# Nlrp1b, NACHT, LRR and PYD domains-containing protein 1b allele 2 in Mus musculus [A1Z198]

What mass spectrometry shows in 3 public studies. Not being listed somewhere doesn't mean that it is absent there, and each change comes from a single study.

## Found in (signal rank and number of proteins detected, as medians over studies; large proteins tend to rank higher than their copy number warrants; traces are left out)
  frontal cortex — no. 1500 of 4200 (1 study)
  cortical GFP-negative cells — no. 2800 of 4700 (1 study)
  small intestine — no. 4200 of 6900 (1 study)